## Proteins in mitochondria-enriched liver fractions from control adult male C57BL/6 mice (rows 1–303 of 2731)

Mitochondria were enriched from freshly dissected livers of untreated adult male C57BL/6 mice by differential centrifugation followed by a sucrose gradient, then analysed by label-free mass spectrometry. These animals are the unstressed controls in a study of chronic variable stress, a repeated regimen of restraint, cold, shaking, swimming and isolation used to model the metabolic effects of chronic psychological stress. Centrifugal enrichment of this kind also collects peroxisomes and pieces of endoplasmic reticulum alongside mitochondria.

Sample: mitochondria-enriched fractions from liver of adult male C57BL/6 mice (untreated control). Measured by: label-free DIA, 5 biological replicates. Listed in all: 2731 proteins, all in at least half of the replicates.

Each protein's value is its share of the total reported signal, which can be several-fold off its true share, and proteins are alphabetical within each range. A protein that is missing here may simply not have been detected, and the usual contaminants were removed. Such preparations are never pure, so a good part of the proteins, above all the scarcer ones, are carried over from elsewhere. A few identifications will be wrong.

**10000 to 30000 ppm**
- Bhmt (Betaine--homocysteine S-methyltransferase 1) [O35490]
- Cat (Catalase) [P24270]
- Ces3b (Carboxylesterase 3B) [Q8VCU1]
- Cps1 (Carbamoyl-phosphate synthase [ammonia], mitochondrial) [Q8C196]
- Mgst1 (Microsomal glutathione S-transferase 1) [Q91VS7]
- Mup18/Mup6/Mup11 (Major urinary protein 18) [A2BIM8]
- Uox (Uricase) [P25688]

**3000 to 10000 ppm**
- Acaa1b (3-ketoacyl-CoA thiolase B, peroxisomal) [Q8VCH0]
- Acaa2 (3-ketoacyl-CoA thiolase, mitochondrial) [Q8BWT1]
- Acox1 (Peroxisomal acyl-coenzyme A oxidase 1) [Q9R0H0]
- Acsl1 (Long-chain-fatty-acid--CoA ligase 1) [P41216]
- Acsl5 (Long-chain-fatty-acid--CoA ligase 5) [Q8JZR0]
- Alb (Albumin) [P07724]
- Aldh2 (Aldehyde dehydrogenase, mitochondrial) [P47738]
- Aldob (Fructose-bisphosphate aldolase B) [Q91Y97]
- Arg1 (Arginase-1) [Q61176]
- Ass1 (Argininosuccinate synthase) [P16460]
- Atp5f1a (ATP synthase F(1) complex subunit alpha, mitochondrial) [Q03265]
- Atp5f1b (ATP synthase F(1) complex catalytic subunit beta, mitochondrial) [P56480]
- Ca3 (Carbonic anhydrase 3) [P16015]
- Calr (Calreticulin) [P14211]
- Ces1d (Carboxylesterase 1D) [Q8VCT4]
- Ces3a (Carboxylesterase 3A) [Q63880]
- Cyb5a (Cytochrome b5) [P56395]
- Cyp2c29 (Cytochrome P450 2C29) [Q64458]
- Cyp2d10 (Cytochrome P450 2D10) [P24456]
- Cyp2e1 (Cytochrome P450 2E1) [Q05421]
- Cyp3a11 (Cytochrome P450 3A11) [Q64459]
- Ehhadh (Peroxisomal bifunctional enzyme) [Q9DBM2]
- Fabp1 (Fatty acid-binding protein, liver) [P12710]
- Fmo5 (Flavin-containing monooxygenase 5) [P97872]
- Glud1 (Glutamate dehydrogenase 1, mitochondrial) [P26443]
- Gsta3 (Glutathione S-transferase A3) [P30115]
- Hbb-b1 (Hemoglobin subunit beta-1) [P02088]
- Hmgcs2 (Hydroxymethylglutaryl-CoA synthase, mitochondrial) [P54869]
- Hsd17b4 (Peroxisomal multifunctional enzyme type 2) [P51660]
- Hsp90b1 (Endoplasmin) [P08113]
- Hspa5 (Endoplasmic reticulum chaperone BiP) [P20029]
- Mup1 (Major urinary protein 1) [P11588]
- Nudt7 (Peroxisomal coenzyme A diphosphatase NUDT7) [Q99P30]
- Oat (Ornithine aminotransferase, mitochondrial) [P29758]
- Otc (Ornithine transcarbamylase, mitochondrial) [P11725]
- P4hb (Protein disulfide-isomerase) [P09103]
- Pdia3 (Protein disulfide-isomerase A3) [P27773]
- Pgrmc1 (Membrane-associated progesterone receptor component 1) [O55022]
- Prdx1 (Peroxiredoxin-1) [P35700]
- Pygl (Glycogen phosphorylase, liver form) [Q9ET01]
- Rdh7 (Retinol dehydrogenase 7) [O88451]
- Rida (2-iminobutanoate/2-iminopropanoate deaminase) [P52760]
- Sardh (Sarcosine dehydrogenase, mitochondrial) [Q99LB7]
- Scp2 (Sterol carrier protein 2) [P32020]
- Slc25a5 (ADP/ATP translocase 2) [P51881]
- Ugt1a1 (UDP-glucuronosyltransferase 1A1) [Q63886]
- Ugt1a7 (UDP-glucuronosyltransferase 1A7) [Q6ZQM8]
- Ugt2b17 (UDP-glucuronosyltransferase 2B17) [P17717]

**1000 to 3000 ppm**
- Aadac (Arylacetamide deacetylase) [Q99PG0]
- Abcd3 (ATP-binding cassette sub-family D member 3) [P55096]
- Acad11 (Acyl-CoA dehydrogenase family member 11) [Q80XL6]
- Acadm (Medium-chain specific acyl-CoA dehydrogenase, mitochondrial) [P45952]
- Acat1 (Acetyl-CoA acetyltransferase, mitochondrial) [Q8QZT1]
- Acox2 (Peroxisomal acyl-coenzyme A oxidase 2) [Q9QXD1]
- Acsf2 (Medium-chain acyl-CoA ligase ACSF2, mitochondrial) [Q8VCW8]
- Acsl6 (Long-chain-fatty-acid--CoA ligase 6) [Q91WC3]
- Acsm1 (Acyl-coenzyme A synthetase ACSM1, mitochondrial) [Q91VA0]
- Actc1 (Actin, alpha cardiac muscle 1) [P68033]
- Adh1 (Alcohol dehydrogenase 1) [P00329]
- Ahcy (Adenosylhomocysteinase) [P50247]
- Ak2 (Adenylate kinase 2, mitochondrial) [Q9WTP6]
- Akr1c6 (Estradiol 17 beta-dehydrogenase 5) [P70694]
- Aldh1b1 (Aldehyde dehydrogenase X, mitochondrial) [Q9CZS1]
- Aldh4a1 (Delta-1-pyrroline-5-carboxylate dehydrogenase, mitochondrial) [Q8CHT0]
- Aldh6a1 (Methylmalonate-semialdehyde/malonate-semialdehyde dehydrogenase [acylating], mitochondrial) [Q9EQ20]
- Amacr (Alpha-methylacyl-CoA racemase) [O09174]
- Atp5f1c (ATP synthase F(1) complex subunit gamma, mitochondrial) [Q91VR2]
- Atp5pb (ATP synthase peripheral stalk subunit b, mitochondrial) [Q9CQQ7]
- Atp5po (ATP synthase peripheral stalk subunit OSCP, mitochondrial) [Q9DB20]
- Baat (Bile acid-CoA:amino acid N-acyltransferase) [Q91X34]
- Canx (Calnexin) [P35564]
- Ces1 (Liver carboxylesterase 1) [Q8VCC2]
- Ces1f (Carboxylesterase 1F) [Q91WU0]
- Ces2a (Pyrethroid hydrolase Ces2a) [Q8QZR3]
- Ces2c (Acylcarnitine hydrolase) [Q91WG0]
- Comt (Catechol O-methyltransferase) [O88587]
- Cox4i1 (Cytochrome c oxidase subunit 4 isoform 1, mitochondrial) [P19783]
- Cox6b1 (Cytochrome c oxidase subunit 6B1) [P56391]
- Cox6c (Cytochrome c oxidase subunit 6C) [Q9CPQ1]
- Cs (Citrate synthase, mitochondrial) [Q9CZU6]
- Ctsb (Cathepsin B) [P10605]
- Ctsd (Cathepsin D) [P18242]
- Ctsz (Cathepsin Z) [Q9WUU7]
- Cyb5b (Cytochrome b5 type B) [Q9CQX2]
- Cyb5r3 (NADH-cytochrome b5 reductase 3) [Q9DCN2]
- Cyp1a2 (Cytochrome P450 1A2) [P00186]
- Cyp27a1 (Sterol 26-hydroxylase, mitochondrial) [Q9DBG1]
- Cyp2a12 (Cytochrome P450 2A12) [P56593]
- Cyp2a5 (Cytochrome P450 2A5) [P20852]
- Cyp2c37 (Cytochrome P450 2C37) [P56654]
- Cyp2c50 (Cytochrome P450 2C50) [Q91X77]
- Cyp2c70 (Cytochrome P450 2C70) [Q91W64]
- Cyp2d26 (Cytochrome P450 2D26) [Q8CIM7]
- Cyp2d9 (Cytochrome P450 2D9) [P11714]
- Cyp2f2 (Cytochrome P450 2F2) [P33267]
- Cyp4a12b (Cytochrome P450 4A12B) [A2A974]
- Ddost (Dolichyl-diphosphooligosaccharide--protein glycosyltransferase 48 kDa subunit) [O54734]
- Decr1 (2,4-dienoyl-CoA reductase [(3E)-enoyl-CoA-producing], mitochondrial) [Q9CQ62]
- Decr2 (Peroxisomal 2,4-dienoyl-CoA reductase [(3E)-enoyl-CoA-producing]) [Q9WV68]
- Dhrs1 (Dehydrogenase/reductase SDR family member 1) [Q99L04]
- Dhrs4 (Dehydrogenase/reductase SDR family member 4) [Q99LB2]
- Dmgdh (Dimethylglycine dehydrogenase, mitochondrial) [Q9DBT9]
- Echs1 (Enoyl-CoA hydratase, mitochondrial) [Q8BH95]
- Eef1a1 (Elongation factor 1-alpha 1) [P10126]
- Eef2 (Elongation factor 2) [P58252]
- Eno1 (Alpha-enolase) [P17182]
- Ephx1 (Epoxide hydrolase 1) [Q9D379]
- Ephx2 (Bifunctional epoxide hydrolase 2) [P34914]
- Etfa (Electron transfer flavoprotein subunit alpha, mitochondrial) [Q99LC5]
- Etfb (Electron transfer flavoprotein subunit beta) [Q9DCW4]
- Fah (Fumarylacetoacetase) [P35505]
- Ganab (Neutral alpha-glucosidase AB) [Q8BHN3]
- Gapdh (Glyceraldehyde-3-phosphate dehydrogenase) [P16858]
- Gcdh (Glutaryl-CoA dehydrogenase, mitochondrial) [Q60759]
- Glul (Glutamine synthetase) [P15105]
- Gnmt (Glycine N-methyltransferase) [Q9QXF8]
- Got2 (Aspartate aminotransferase, mitochondrial) [P05202]
- Gpd1 (Glycerol-3-phosphate dehydrogenase [NAD(+)], cytoplasmic) [P13707]
- Gstm1 (Glutathione S-transferase Mu 1) [P10649]
- Gstm2 (Glutathione S-transferase Mu 2) [P15626]
- Gstm3 (Glutathione S-transferase Mu 3) [P19639]
- Gstp1 (Glutathione S-transferase P 1) [P19157]
- Gulo (L-gulonolactone oxidase) [P58710]
- Gys2 (Glycogen [starch] synthase, liver) [Q8VCB3]
- Hadh (Hydroxyacyl-coenzyme A dehydrogenase, mitochondrial) [Q61425]
- Hadha (Trifunctional enzyme subunit alpha, mitochondrial) [Q8BMS1]
- Hadhb (Trifunctional enzyme subunit beta, mitochondrial) [Q99JY0]
- Hgd (Homogentisate 1,2-dioxygenase) [O09173]
- Hpd (4-hydroxyphenylpyruvate dioxygenase) [P49429]
- Hsd11b1 (11-beta-hydroxysteroid dehydrogenase 1) [P50172]
- Hsd17b13 (17-beta-hydroxysteroid dehydrogenase 13) [Q8VCR2]
- Hsp90ab1 (Heat shock protein HSP 90-beta) [P11499]
- Hspa8 (Heat shock cognate 71 kDa protein) [P63017]
- Hspa9 (Stress-70 protein, mitochondrial) [P38647]
- Hspd1 (60 kDa heat shock protein, mitochondrial) [P63038]
- Hspe1 (10 kDa heat shock protein, mitochondrial) [Q64433]
- Idh1 (Isocitrate dehydrogenase [NADP] cytoplasmic) [O88844]
- Lamp2 (Lysosome-associated membrane glycoprotein 2) [P17047]
- Ldha (L-lactate dehydrogenase A chain) [P06151]
- Mdh1 (Malate dehydrogenase, cytoplasmic) [P14152]
- Mdh2 (Malate dehydrogenase, mitochondrial) [P08249]
- Mtarc2 (Mitochondrial amidoxime reducing component 2) [Q922Q1]
- Mtco2 (Cytochrome c oxidase subunit 2) [P00405]
- Mttp (Microsomal triglyceride transfer protein large subunit) [O08601]
- Nat8f1 (N-acetyltransferase 8F1) [Q9JIZ0]
- Nat8f2 (N-acetyltransferase family 8 member 2) [Q8CHQ9]
- Ndufa4 (Cytochrome c oxidase subunit NDUFA4) [Q62425]
- Nipsnap1 (Protein NipSnap homolog 1) [O55125]
- Pc (Pyruvate carboxylase, mitochondrial) [Q05920]
- Pdia4 (Protein disulfide-isomerase A4) [P08003]
- Pdia6 (Protein disulfide-isomerase A6) [Q922R8]
- Pecr (Peroxisomal trans-2-enoyl-CoA reductase) [Q99MZ7]
- Phb1 (Prohibitin 1) [P67778]
- Phb2 (Prohibitin-2) [O35129]
- Phyh (Phytanoyl-CoA dioxygenase, peroxisomal) [O35386]
- Pipox (Peroxisomal sarcosine oxidase) [Q9D826]
- Pon1 (Serum paraoxonase/arylesterase 1) [P52430]
- Por (NADPH--cytochrome P450 reductase) [P37040]
- Ppib (Peptidyl-prolyl cis-trans isomerase B) [P24369]
- Prdx5 (Peroxiredoxin-5, mitochondrial) [P99029]
- Psap (Prosaposin) [Q61207]
- Rack1 (Small ribosomal subunit protein RACK1) [P68040]
- Reep6 (Receptor expression-enhancing protein 6) [Q9JM62]
- Rgn (Regucalcin) [Q64374]
- Rpl10a (Large ribosomal subunit protein uL1) [P53026]
- Rpl11 (Large ribosomal subunit protein uL5) [Q9CXW4]
- Rpl12 (Large ribosomal subunit protein uL11) [P35979]
- Rpl13 (Large ribosomal subunit protein eL13) [P47963]
- Rpl13a (Large ribosomal subunit protein uL13) [P19253]
- Rpl14 (Large ribosomal subunit protein eL14) [Q9CR57]
- Rpl15 (Large ribosomal subunit protein eL15) [Q9CZM2]
- Rpl18 (Large ribosomal subunit protein eL18) [P35980]
- Rpl22 (Large ribosomal subunit protein eL22) [P67984]
- Rpl24 (Large ribosomal subunit protein eL24) [Q8BP67]
- Rpl26 (Large ribosomal subunit protein uL24) [P61255]
- Rpl27 (Large ribosomal subunit protein eL27) [P61358]
- Rpl27a (Large ribosomal subunit protein uL15) [P14115]
- Rpl3 (Large ribosomal subunit protein uL3) [P27659]
- Rpl30 (Large ribosomal subunit protein eL30) [P62889]
- Rpl31 (Large ribosomal subunit protein eL31) [P62900]
- Rpl34 (Large ribosomal subunit protein eL34) [Q9D1R9]
- Rpl35 (Large ribosomal subunit protein uL29) [Q6ZWV7]
- Rpl38 (Large ribosomal subunit protein eL38) [Q9JJI8]
- Rpl4 (Large ribosomal subunit protein uL4) [Q9D8E6]
- Rpl5 (Large ribosomal subunit protein uL18) [P47962]
- Rpl6 (Large ribosomal subunit protein eL6) [P47911]
- Rpl7a (Large ribosomal subunit protein eL8) [P12970]
- Rpl8 (Large ribosomal subunit protein uL2) [P62918]
- Rplp0 (Large ribosomal subunit protein uL10) [P14869]
- Rpn1 (Dolichyl-diphosphooligosaccharide--protein glycosyltransferase subunit 1) [Q91YQ5]
- Rpn2 (Dolichyl-diphosphooligosaccharide--protein glycosyltransferase subunit 2) [Q9DBG6]
- Rps10 (Small ribosomal subunit protein eS10) [P63325]
- Rps13 (Small ribosomal subunit protein uS15) [P62301]
- Rps14 (Small ribosomal subunit protein uS11) [P62264]
- Rps15a (Small ribosomal subunit protein uS8) [P62245]
- Rps16 (Small ribosomal subunit protein uS9) [P14131]
- Rps18 (Small ribosomal subunit protein uS13) [P62270]
- Rps19 (Small ribosomal subunit protein eS19) [Q9CZX8]
- Rps2 (Small ribosomal subunit protein uS5) [P25444]
- Rps20 (Small ribosomal subunit protein uS10) [P60867]
- Rps25 (Small ribosomal subunit protein eS25) [P62852]
- Rps3 (Small ribosomal subunit protein uS3) [P62908]
- Rps3a (Small ribosomal subunit protein eS1) [P97351]
- Rps4x (Small ribosomal subunit protein eS4) [P62702]
- Rps6 (Small ribosomal subunit protein eS6) [P62754]
- Rps7 (Small ribosomal subunit protein eS7) [P62082]
- Rps9 (Small ribosomal subunit protein uS4) [Q6ZWN5]
- Rpsa (Small ribosomal subunit protein uS2) [P14206]
- Sdha (Succinate dehydrogenase [ubiquinone] flavoprotein subunit, mitochondrial) [Q8K2B3]
- Sdhb (Succinate dehydrogenase [ubiquinone] iron-sulfur subunit, mitochondrial) [Q9CQA3]
- Selenbp2 (Selenium-binding protein 2) [Q63836]
- Slc25a13 (Electrogenic aspartate/glutamate antiporter SLC25A13, mitochondrial) [Q9QXX4]
- Slc27a2 (Long-chain fatty acid transport protein 2) [O35488]
- Slc27a5 (Long-chain fatty acid transport protein 5) [Q4LDG0]
- Snd1 (Staphylococcal nuclease domain-containing protein 1) [Q78PY7]
- Sod1 (Superoxide dismutase [Cu-Zn]) [P08228]
- Ssr1 (Translocon-associated protein subunit alpha) [Q9CY50]
- Stt3a (Dolichyl-diphosphooligosaccharide--protein glycosyltransferase subunit STT3A) [P46978]
- Tecr (Very-long-chain enoyl-CoA reductase) [Q9CY27]
- Tf (Serotransferrin) [Q921I1]
- Tmt1b (Thiol S-methyltransferase TMT1B) [Q9DD20]
- Tst (Thiosulfate sulfurtransferase) [P52196]
- Ugt1a6 (UDP-glucuronosyltransferase 1A6) [Q64435]
- Ugt2a3 (UDP-glucuronosyltransferase 2A3) [Q8BWQ1]
- Ugt3a2 (UDP-glucuronosyltransferase 3A2) [Q8JZZ0]
- Uqcrc1 (Cytochrome b-c1 complex subunit 1, mitochondrial) [Q9CZ13]
- Urah (5-hydroxyisourate hydrolase) [Q9CRB3]

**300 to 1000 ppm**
- Acaa1a (3-ketoacyl-CoA thiolase A, peroxisomal) [Q921H8]
- Acads (Short-chain specific acyl-CoA dehydrogenase, mitochondrial) [Q07417]
- Acadvl (Very long-chain specific acyl-CoA dehydrogenase, mitochondrial) [P50544]
- Actb/Actg1 (Actin, cytoplasmic 1) [P60710]
- Ak3 (GTP:AMP phosphotransferase AK3, mitochondrial) [Q9WTP7]
- Aldh1a1 (Aldehyde dehydrogenase 1A1) [P24549]
- Aldh1l1 (Cytosolic 10-formyltetrahydrofolate dehydrogenase) [Q8R0Y6]
- Aldh3a2 (Aldehyde dehydrogenase family 3 member A2) [P47740]
- Apoe (Apolipoprotein E) [P08226]
- Bdh1 (D-beta-hydroxybutyrate dehydrogenase, mitochondrial) [Q80XN0]
- Ces2e (Pyrethroid hydrolase Ces2e) [Q8BK48]
- Cycs (Cytochrome c, somatic) [P62897]
- Cyp2c23 (Cytochrome P450 2C44) [E9Q5K4]
- Cyp2c40 (Cytochrome P450 2C40) [P56657]
- Cyp2c54 (Cytochrome P450 2C54) [Q6XVG2]
- Cyp3a13 (Cytochrome P450 3A13) [Q64464]
- Dhcr7 (7-dehydrocholesterol reductase) [O88455]
- Dld (Dihydrolipoyl dehydrogenase, mitochondrial) [O08749]
- Dlst (Dihydrolipoyllysine-residue succinyltransferase component of 2-oxoglutarate dehydrogenase complex, mitochondrial) [Q9D2G2]
- Ebp (3-beta-hydroxysteroid-Delta(8),Delta(7)-isomerase) [P70245]
- Eci1 (Enoyl-CoA delta isomerase 1, mitochondrial) [P42125]
- Eif4a2 (Eukaryotic initiation factor 4A-II) [P10630]
- Etfdh (Electron transfer flavoprotein-ubiquinone oxidoreductase, mitochondrial) [Q921G7]
- Fh (Fumarate hydratase, mitochondrial) [P97807]
- Fmo1 (Flavin-containing monooxygenase 1) [P50285]
- Ftl1 (Ferritin light chain 1) [P29391]
- Glyat (Glycine N-acyltransferase) [Q91XE0]
- Gpx1 (Glutathione peroxidase 1) [P11352]
- Gstk1 (Glutathione S-transferase kappa 1) [Q9DCM2]
- H6pd (GDH/6PGL endoplasmic bifunctional protein) [Q8CFX1]
- Hao1 (2-Hydroxyacid oxidase 1) [Q9WU19]
- Hoga1 (4-hydroxy-2-oxoglutarate aldolase, mitochondrial) [Q9DCU9]
- Hsd17b10 (3-hydroxyacyl-CoA dehydrogenase type-2) [O08756]
- Hsd17b12 (Very-long-chain 3-oxoacyl-CoA reductase) [O70503]
- Hsd3b3 (3 beta-hydroxysteroid dehydrogenase/Delta 5-->4-isomerase type 3) [P26150]
- Hyou1 (Hypoxia up-regulated protein 1) [Q9JKR6]
- Ivd (Isovaleryl-CoA dehydrogenase, mitochondrial) [Q9JHI5]
- Kmo (Kynurenine 3-monooxygenase) [Q91WN4]
- Lman1 (Protein ERGIC-53) [Q9D0F3]
- Lman2 (Vesicular integral-membrane protein VIP36) [Q9DBH5]
- Lrrc59 (Leucine-rich repeat-containing protein 59) [Q922Q8]
- Maob (Amine oxidase [flavin-containing] B) [Q8BW75]
- Mug1 (Murinoglobulin-1) [P28665]
- Mup20 (Major urinary protein 20) [Q5FW60]
- Pabpc1 (Polyadenylate-binding protein 1) [P29341]
- Pdia5 (Protein disulfide-isomerase A5) [Q921X9]
- Prdx3 (Thioredoxin-dependent peroxide reductase, mitochondrial) [P20108]
- Prdx6 (Peroxiredoxin-6) [O08709]
- Prkcsh (Glucosidase 2 subunit beta) [O08795]
- Ptgr3 (Prostaglandin reductase-3) [Q8BGC4]
- Rpl17 (Large ribosomal subunit protein uL22) [Q9CPR4]
- Rpl23 (Large ribosomal subunit protein uL14) [P62830]
- Rpl7 (Large ribosomal subunit protein uL30) [P14148]
- Rpl9 (Large ribosomal subunit protein uL6) [P51410]
- Rplp1 (Large ribosomal subunit protein P1) [P47955]
- Rps12 (Small ribosomal subunit protein eS12) [P63323]
- Rps23 (Small ribosomal subunit protein uS12) [P62267]
- Rps26 (Small ribosomal subunit protein eS26) [P62855]
- Rps27a (Ubiquitin-ribosomal protein eS31 fusion protein) [P62983]
- Rps8 (Small ribosomal subunit protein eS8) [P62242]
- Sec61a1 (Protein transport protein Sec61 subunit alpha isoform 1) [P61620]
- Sec61b (Protein transport protein Sec61 subunit beta) [Q9CQS8]
- Serpina1b (Alpha-1-antitrypsin 1-2) [P22599]
- Shmt2 (Serine hydroxymethyltransferase, mitochondrial) [Q9CZN7]
- Slc25a3 (Solute carrier family 25 member 3) [Q8VEM8]
- Sord (Sorbitol dehydrogenase) [Q64442]
- Ssr4 (Translocon-associated protein subunit delta) [Q62186]
- Suclg2 (Succinate--CoA ligase [GDP-forming] subunit beta, mitochondrial) [Q9Z2I8]
- Txndc5 (Thioredoxin domain-containing protein 5) [Q91W90]

Peroxisomal enzymes such as uricase, catalase and the peroxisomal β-oxidation enzymes rank near the top, as do microsomal proteins including carboxylesterases, UDP-glucuronosyltransferases, cytochromes P450 and ER chaperones, so this is a crude organelle fraction rather than pure mitochondria. Mitochondrial proteins typical of hepatocytes are prominent, including carbamoyl-phosphate synthase 1 and ornithine transcarbamylase of the urea cycle, ATP synthase subunits and the ketogenic enzyme HMG-CoA synthase 2. Cytosolic arginase-1 and secreted major urinary proteins are also present. Values are each protein's share of the total protein signal in the sample, not absolute amounts.